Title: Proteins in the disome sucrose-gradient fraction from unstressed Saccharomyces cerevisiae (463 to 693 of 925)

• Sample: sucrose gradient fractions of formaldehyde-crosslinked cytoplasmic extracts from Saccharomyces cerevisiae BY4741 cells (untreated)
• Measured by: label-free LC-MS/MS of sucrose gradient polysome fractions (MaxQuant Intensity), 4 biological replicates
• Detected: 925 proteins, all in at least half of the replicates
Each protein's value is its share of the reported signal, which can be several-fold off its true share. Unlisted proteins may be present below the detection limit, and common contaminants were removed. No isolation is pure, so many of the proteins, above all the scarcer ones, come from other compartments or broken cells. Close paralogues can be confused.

463. CRM1 Exportin-1 [P30822]: 77 ppm
464. GLR1 Glutathione reductase [P41921]: 76 ppm
465. FUM1 Fumarate hydratase, mitochondrial [P08417]: 76 ppm
466. APA1 Protein APA1 [P16550]: 75 ppm
467. FSH1 Family of serine hydrolases 1 [P38777]: 75 ppm
468. YMR315W Uncharacterized protein YMR315W [Q04869]: 74 ppm
469. LSM4 LSM complex subunit LSM4 [P40070]: 74 ppm
470. LYS12 Homoisocitrate dehydrogenase, mitochondrial [P40495]: 74 ppm
471. KTR3 Probable mannosyltransferase KTR3 [P38130]: 73 ppm
472. ZPR1 Zinc finger chaperone ZPR1 [P53303]: 73 ppm
473. RPN6 26S proteasome regulatory subunit RPN6 [Q12377]: 73 ppm
474. LHP1 La protein homolog [P33399]: 72 ppm
475. MNN9 Mannan polymerase complexes subunit MNN9 [P39107]: 72 ppm
476. LSG1 Large subunit GTPase 1 [P53145]: 71 ppm
477. RPN11 Ubiquitin carboxyl-terminal hydrolase RPN11 [P43588]: 71 ppm
478. PUF3 mRNA-binding protein PUF3 [Q07807]: 68 ppm
479. LSM12 Protein LSM12 [P38828]: 68 ppm
480. TMA64 Translation machinery-associated protein 64 [Q04600]: 68 ppm
481. PUS7 Multisubstrate pseudouridine synthase 7 [Q08647]: 68 ppm
482. RPB2 DNA-directed RNA polymerase II subunit RPB2 [P08518]: 68 ppm
483. PSP2 Protein PSP2 [P50109]: 67 ppm
484. HSP82 ATP-dependent molecular chaperone HSP82 [P02829]: 67 ppm
485. YRB1 Ran-specific GTPase-activating protein 1 [P41920]: 67 ppm
486. TRX1 Thioredoxin-1 [P22217]: 67 ppm
487. YNL108C Uncharacterized protein YNL108C [P53929]: 67 ppm, found in 3 of 4
488. HPT1 Hypoxanthine-guanine phosphoribosyltransferase [Q04178]: 67 ppm
489. RKI1 Ribose-5-phosphate isomerase [Q12189]: 67 ppm
490. APE3 Aminopeptidase Y [P37302]: 67 ppm
491. PRE7 Proteasome subunit beta type-6 [P23724]: 66 ppm
492. AAH1 Adenine deaminase [P53909]: 65 ppm
493. ADE16 Bifunctional purine biosynthesis protein ADE16 [P54113]: 65 ppm
494. TRP2 Anthranilate synthase component 1 [P00899]: 65 ppm
495. GLC7 Serine/threonine-protein phosphatase PP1-2 [P32598]: 65 ppm
496. TWF1 Twinfilin-1 [P53250]: 64 ppm
497. KRE6 Beta-glucan synthesis-associated protein KRE6 [P32486]: 64 ppm
498. YPL225W Protein PBDC1 homolog [Q08971]: 64 ppm
499. KES1 Oxysterol-binding protein homolog 4 [P35844]: 63 ppm
500. CAP1 F-actin-capping protein subunit alpha [P28495]: 63 ppm
501. NOP56 Nucleolar protein 56 [Q12460]: 63 ppm
502. RIM1 Single-stranded DNA-binding protein RIM1, mitochondrial [P32445]: 62 ppm, found in 3 of 4
503. RPN5 26S proteasome regulatory subunit RPN5 [Q12250]: 62 ppm
504. GDA1 Guanosine-diphosphatase [P32621]: 62 ppm
505. GDH2 NAD-specific glutamate dehydrogenase [P33327]: 61 ppm
506. FAA1 Long-chain-fatty-acid--CoA ligase 1 [P30624]: 61 ppm
507. APN1 Apurinic-apyrimidinic endonuclease 1 [P22936]: 60 ppm
508. RET2 Coatomer subunit delta [P43621]: 60 ppm, found in 3 of 4
509. PUP2 Proteasome subunit alpha type-5 [P32379]: 60 ppm
510. NIF3 NGG1-interacting factor 3 [P53081]: 60 ppm
511. PGM1 Phosphoglucomutase 1 [P33401]: 60 ppm, found in 3 of 4
512. ASN1 Asparagine synthetase [glutamine-hydrolyzing] 1 [P49089]: 60 ppm
513. NOP2 25S rRNA (cytosine(2870)-C(5))-methyltransferase [P40991]: 60 ppm
514. NOG2 Nucleolar GTP-binding protein 2 [P53742]: 60 ppm
515. DBP5 ATP-dependent RNA helicase DBP5 [P20449]: 59 ppm
516. HAM1 Inosine triphosphate pyrophosphatase [P47119]: 59 ppm
517. ERP1 Protein ERP1 [Q05359]: 59 ppm
518. NOP7 Pescadillo homolog [P53261]: 59 ppm
519. TMA108 Protein TMA108 [P40462]: 58 ppm
520. MDH1 Malate dehydrogenase, mitochondrial [P17505]: 56 ppm
521. PGM2 Phosphoglucomutase 2 [P37012]: 56 ppm
522. RPN8 26S proteasome regulatory subunit RPN8 [Q08723]: 56 ppm
523. PUF4 Pumilio homology domain family member 4 [P25339]: 55 ppm
524. PRE1 Proteasome subunit beta type-4 [P22141]: 55 ppm
525. MRI1 Methylthioribose-1-phosphate isomerase [Q06489]: 55 ppm, found in 3 of 4
526. QCR2 Cytochrome b-c1 complex subunit 2, mitochondrial [P07257]: 55 ppm
527. LSC1 Succinate--CoA ligase [ADP-forming] subunit alpha, mitochondrial [P53598]: 55 ppm
528. YPT7 Ypt/Rab-type GTPase YPT7 [P32939]: 54 ppm
529. IPI3 Pre-rRNA-processing protein IPI3 [P53877]: 54 ppm, found in 3 of 4
530. PHO88 SRP-independent targeting protein 3 [P38264]: 54 ppm
531. GBP2 Serine/arginine (SR)-type shuttling mRNA binding protein GBP2 [P25555]: 54 ppm
532. NHP6B Non-histone chromosomal protein 6B [P11633]: 54 ppm, found in 3 of 4
533. VMA4 V-type proton ATPase subunit E [P22203]: 53 ppm
534. SEC4 Ras-related protein SEC4 [P07560]: 53 ppm
535. RPN7 26S proteasome regulatory subunit RPN7 [Q06103]: 53 ppm, found in 3 of 4
536. ADE4 Amidophosphoribosyltransferase [P04046]: 52 ppm
537. RPT5 26S proteasome regulatory subunit 6A [P33297]: 51 ppm
538. PUP3 Proteasome subunit beta type-3 [P25451]: 51 ppm
539. NSR1 Nuclear localization sequence-binding protein [P27476]: 51 ppm
540. DIM1 Dimethyladenosine transferase [P41819]: 51 ppm
541. UBP3 Ubiquitin carboxyl-terminal hydrolase 3 [Q01477]: 49 ppm
542. NOP1 rRNA 2'-O-methyltransferase fibrillarin [P15646]: 49 ppm
543. HCR1 Eukaryotic translation initiation factor 3 subunit J [Q05775]: 49 ppm
544. ALD5 Aldehyde dehydrogenase 5, mitochondrial [P40047]: 48 ppm
545. MCK1 Protein kinase MCK1 [P21965]: 48 ppm
546. RPL14B Large ribosomal subunit protein eL14B [P38754]: 48 ppm
547. URA4 Dihydroorotase [P20051]: 48 ppm, found in 3 of 4
548. LYS9 Saccharopine dehydrogenase [NADP(+), L-glutamate-forming] [P38999]: 48 ppm
549. KEL3 Kelch repeat-containing protein 3 [Q08979]: 48 ppm
550. ARP2 Actin-related protein 2 [P32381]: 48 ppm
551. RPL26A Large ribosomal subunit protein uL24A [P05743]: 47 ppm, found in 3 of 4
552. NHP6A Non-histone chromosomal protein 6A [P11632]: 47 ppm
553. GET3 ATPase GET3 [Q12154]: 47 ppm
554. CAF20 Cap-associated protein CAF20 [P12962]: 47 ppm
555. STV1 V-type proton ATPase subunit a, Golgi isoform [P37296]: 47 ppm, found in 3 of 4
556. EMG1 Ribosomal RNA small subunit methyltransferase NEP1 [Q06287]: 46 ppm
557. AHA1 Hsp90 co-chaperone AHA1 [Q12449]: 46 ppm, found in 3 of 4
558. RET1 DNA-directed RNA polymerase III subunit RPC2 [P22276]: 46 ppm
559. ILV6 Acetolactate synthase small subunit, mitochondrial [P25605]: 45 ppm
560. RPL37B Large ribosomal subunit protein eL37B [P51402]: 45 ppm
561. HMF1 Protein HMF1 [P40037]: 44 ppm
562. IKI3 Elongator complex protein 1 [Q06706]: 44 ppm
563. AAP1 Alanine/arginine aminopeptidase [P37898]: 44 ppm
564. SKI8 Antiviral protein SKI8 [Q02793]: 44 ppm
565. LAP2 Leucine aminopeptidase 2 [Q10740]: 43 ppm
566. PRP43 Pre-mRNA-splicing factor ATP-dependent RNA helicase PRP43 [P53131]: 43 ppm
567. SLF1 Protein SLF1 [Q12034]: 42 ppm
568. ERB1 Ribosome biogenesis protein ERB1 [Q04660]: 42 ppm
569. SEC24 Protein transport protein SEC24 [P40482]: 42 ppm, found in 3 of 4
570. PHO13 4-nitrophenylphosphatase [P19881]: 42 ppm, found in 3 of 4
571. CPR3 Peptidyl-prolyl cis-trans isomerase C, mitochondrial [P25719]: 42 ppm
572. COR1 Cytochrome b-c1 complex subunit 1, mitochondrial [P07256]: 41 ppm
573. RQC2 Ribosome quality control complex subunit 2 [Q12532]: 41 ppm
574. FPR3 Peptidyl-prolyl cis-trans isomerase [P38911]: 41 ppm
575. RLP7 Ribosome biogenesis protein RLP7 [P40693]: 40 ppm
576. PDX3 Pyridoxamine 5'-phosphate oxidase [P38075]: 40 ppm
577. SEC17 Alpha-soluble NSF attachment protein [P32602]: 40 ppm
578. SFA1 S-(hydroxymethyl)glutathione dehydrogenase [P32771]: 40 ppm, found in 3 of 4
579. ELP2 Elongator complex protein 2 [P42935]: 40 ppm
580. MDH3 Malate dehydrogenase, peroxisomal [P32419]: 40 ppm
581. RPL4A Large ribosomal subunit protein uL4A [P10664]: 39 ppm
582. VPS72 Vacuolar protein sorting-associated protein 72 [Q03388]: 39 ppm, found in 3 of 4
583. MRN1 RNA-binding protein MRN1 [Q08925]: 38 ppm
584. ERV29 ER-derived vesicles protein ERV29 [P53337]: 38 ppm
585. RPB8 DNA-directed RNA polymerases I, II, and III subunit RPABC3 [P20436]: 37 ppm, found in 3 of 4
586. RCO1 Transcriptional regulatory protein RCO1 [Q04779]: 37 ppm
587. RPN9 26S proteasome regulatory subunit RPN9 [Q04062]: 37 ppm
588. CHS5 Chitin biosynthesis protein CHS5 [Q12114]: 36 ppm
589. HOC1 Putative glycosyltransferase HOC1 [P47124]: 36 ppm
590. PAN5 2-dehydropantoate 2-reductase [P38787]: 36 ppm
591. PUP1 Proteasome subunit beta type-2 [P25043]: 35 ppm, found in 3 of 4
592. PST2 Protoplast secreted protein 2 [Q12335]: 35 ppm
593. ARC40 Actin-related protein 2/3 complex subunit 1 [P38328]: 35 ppm, found in 3 of 4
594. LAP3 Cysteine proteinase 1, mitochondrial [Q01532]: 35 ppm
595. EMP47 Protein EMP47 [P43555]: 35 ppm
596. PRS3 Ribose-phosphate pyrophosphokinase 3 [P38689]: 35 ppm
597. YSA1 ADP-ribose pyrophosphatase [Q01976]: 34 ppm
598. VMA8 V-type proton ATPase subunit D [P32610]: 34 ppm
599. NCP1 NADPH--cytochrome P450 reductase [P16603]: 34 ppm, found in 3 of 4
600. TRP3 Multifunctional tryptophan biosynthesis protein [P00937]: 34 ppm
601. FAA4 Long-chain-fatty-acid--CoA ligase 4 [P47912]: 34 ppm
602. GPP2 Glycerol-1-phosphate phosphohydrolase 2 [P40106]: 33 ppm
603. MNN11 Probable alpha-1,6-mannosyltransferase MNN11 [P46985]: 33 ppm, found in 3 of 4
604. NAN1 NET1-associated nuclear protein 1 [Q02931]: 33 ppm
605. RPL36A Large ribosomal subunit protein eL36A [P05745]: 33 ppm
606. SXM1 Importin beta SMX1 [Q04175]: 33 ppm, found in 3 of 4
607. PTM1 Membrane protein PTM1 [P32857]: 33 ppm
608. ARC19 Actin-related protein 2/3 complex subunit 4 [P33204]: 33 ppm
609. YIP3 Prenylated Rab acceptor 1 [P53633]: 33 ppm
610. RLP24 Ribosome biogenesis protein RLP24 [Q07915]: 32 ppm
611. ARG5,6 Protein ARG5,6, mitochondrial [Q01217]: 32 ppm
612. DST1 Transcription elongation factor S-II [P07273]: 32 ppm, found in 3 of 4
613. RPT3 26S proteasome regulatory subunit 6B homolog [P33298]: 32 ppm, found in 3 of 4
614. SPF1 Endoplasmic reticulum transmembrane helix translocase [P39986]: 32 ppm
615. MDN1 Midasin [Q12019]: 32 ppm
616. CAR2 Ornithine aminotransferase [P07991]: 32 ppm
617. HMO1 High mobility group protein 1 [Q03973]: 32 ppm
618. NIP7 60S ribosome subunit biogenesis protein NIP7 [Q08962]: 32 ppm
619. VAC8 Vacuolar protein 8 [P39968]: 31 ppm
620. HSP12 12 kDa heat shock protein [P22943]: 31 ppm, found in 3 of 4
621. VPS13 Intermembrane lipid transfer protein VPS13 [Q07878]: 31 ppm
622. RDI1 Rho GDP-dissociation inhibitor [Q12434]: 31 ppm
623. NAP1 Nucleosome assembly protein [P25293]: 31 ppm, found in 3 of 4
624. TUB1 Tubulin alpha-1 chain [P09733]: 31 ppm, found in 3 of 4
625. SFM1 Protein arginine N-methyltransferase SFM1 [Q12314]: 31 ppm
626. LYS2 L-2-aminoadipate reductase [P07702]: 31 ppm
627. GAS1 1,3-beta-glucanosyltransferase GAS1 [P22146]: 31 ppm, found in 3 of 4
628. HSP10 10 kDa heat shock protein, mitochondrial [P38910]: 30 ppm
629. SOD2 Superoxide dismutase [Mn], mitochondrial [P00447]: 30 ppm
630. DBP3 ATP-dependent RNA helicase DBP3 [P20447]: 30 ppm
631. RIX1 Pre-rRNA-processing protein RIX1 [P38883]: 30 ppm
632. LSM2 LSM complex subunit LSM2 [P38203]: 30 ppm, found in 3 of 4
633. TRM1 tRNA (guanine(26)-N(2))-dimethyltransferase, mitochondrial [P15565]: 30 ppm
634. RPF2 Ribosome biogenesis protein RPF2 [P36160]: 30 ppm
635. TRM8 tRNA (guanine-N(7)-)-methyltransferase [Q12009]: 29 ppm
636. MNN1 Alpha-1,3-mannosyltransferase MNN1 [P39106]: 29 ppm
637. LSM5 LSM complex subunit LSM5 [P40089]: 29 ppm
638. RPA43 DNA-directed RNA polymerase I subunit RPA43 [P46669]: 28 ppm, found in 3 of 4
639. YMR027W Damage-control phosphatase YMR027W [Q04371]: 28 ppm, found in 3 of 4
640. SRP1 Importin subunit alpha [Q02821]: 28 ppm
641. GSH2 Glutathione synthetase GSH2 [Q08220]: 28 ppm, found in 3 of 4
642. SPT16 FACT complex subunit SPT16 [P32558]: 28 ppm
643. MKT1 Post-transcriptional regulator MKT1 [P40850]: 28 ppm
644. PRS1 Ribose-phosphate pyrophosphokinase 1 [P32895]: 28 ppm
645. SEC7 ADP-ribosylation factor guanine nucleotide-exchange factor SEC7 [P11075]: 28 ppm
646. POP2 Poly(A) ribonuclease POP2 [P39008]: 28 ppm
647. RAT1 5'-3' exoribonuclease 2 [Q02792]: 28 ppm
648. NAT5 N-alpha-acetyltransferase NAT5 [Q08689]: 28 ppm, found in 3 of 4
649. ELP3 Elongator complex protein 3 [Q02908]: 28 ppm
650. RPC19 DNA-directed RNA polymerases I and III subunit RPAC2 [P28000]: 27 ppm
651. SLH1 RQC trigger complex helicase SLH1 [P53327]: 27 ppm, found in 3 of 4
652. YCR090C UPF0587 protein YCR090C [P25654]: 27 ppm, found in 3 of 4
653. EMI2 Putative glucokinase-2 [Q04409]: 27 ppm
654. PUF6 Pumilio homology domain family member 6 [Q04373]: 27 ppm, found in 3 of 4
655. ARC35 Actin-related protein 2/3 complex subunit 2 [P53731]: 27 ppm
656. DCS1 m7GpppX diphosphatase [Q06151]: 27 ppm
657. TIF4632 Eukaryotic initiation factor 4F subunit p130 [P39936]: 26 ppm, found in 3 of 4
658. NAM7 ATP-dependent helicase NAM7 [P30771]: 26 ppm, found in 3 of 4
659. RPA49 DNA-directed RNA polymerase I subunit RPA49 [Q01080]: 26 ppm, found in 3 of 4
660. LSM1 LSM1-LSM7 complex subunit LSM1 [P47017]: 26 ppm, found in 3 of 4
661. YDL086W Putative carboxymethylenebutenolidase [Q07505]: 26 ppm
662. HEM2 Delta-aminolevulinic acid dehydratase [P05373]: 26 ppm
663. PCM1 Phosphoacetylglucosamine mutase [P38628]: 26 ppm
664. CCR4 CCR4-Not complex 3'-5'-exoribonuclease subunit Ccr4 [P31384]: 26 ppm, found in 3 of 4
665. CPA1 Carbamoyl phosphate synthase arginine-specific small chain [P07258]: 26 ppm
666. URA6 Uridylate kinase [P15700]: 26 ppm, found in 3 of 4
667. ARO3 Phospho-2-dehydro-3-deoxyheptonate aldolase, phenylalanine-inhibited [P14843]: 26 ppm
668. PUS1 tRNA pseudouridine synthase 1 [Q12211]: 25 ppm, found in 3 of 4
669. NOP58 Nucleolar protein 58 [Q12499]: 25 ppm
670. TRS31 Trafficking protein particle complex subunit 31 [Q03337]: 25 ppm
671. MYO2 Myosin-2 [P19524]: 25 ppm
672. NOP6 Nucleolar protein 6 [Q07623]: 25 ppm, found in 3 of 4
673. HIS5 Histidinol-phosphate aminotransferase [P07172]: 24 ppm, found in 3 of 4
674. RPT4 26S proteasome subunit RPT4 [P53549]: 24 ppm, found in 3 of 4
675. ARG4 Argininosuccinate lyase [P04076]: 24 ppm
676. YOP1 Protein YOP1 [Q12402]: 24 ppm
677. TSR1 Ribosome biogenesis protein TSR1 [Q07381]: 24 ppm, found in 3 of 4
678. YTM1 Ribosome biogenesis protein YTM1 [Q12024]: 23 ppm
679. FPR2 Peptidyl-prolyl cis-trans isomerase FPR2 [P32472]: 23 ppm
680. HXT3 Low-affinity glucose transporter HXT3 [P32466]: 23 ppm
681. DUT1 Deoxyuridine 5'-triphosphate nucleotidohydrolase [P33317]: 23 ppm, found in 3 of 4
682. RBG2 Ribosome-interacting GTPase 2 [P53295]: 23 ppm
683. ACB1 Acyl-CoA-binding protein [P31787]: 23 ppm, found in 3 of 4
684. MNN2 Alpha-1,2-mannosyltransferase MNN2 [P38069]: 23 ppm
685. CCS1 Superoxide dismutase 1 copper chaperone [P40202]: 23 ppm
686. TVP18 Golgi apparatus membrane protein TVP18 [Q04767]: 22 ppm
687. NSA1 Ribosome biogenesis protein NSA1 [P53136]: 22 ppm, found in 3 of 4
688. GCD6 Translation initiation factor eIF2B subunit epsilon [P32501]: 22 ppm
689. NIT3 Omega-amidase NIT3 [P49954]: 22 ppm, found in 3 of 4
690. GOS1 Golgi SNAP receptor complex member 1 [P38736]: 22 ppm, found in 3 of 4
691. CAR1 Arginase [P00812]: 21 ppm
692. NFS1 Cysteine desulfurase, mitochondrial [P25374]: 21 ppm
693. HEM1 5-aminolevulinate synthase, mitochondrial [P09950]: 21 ppm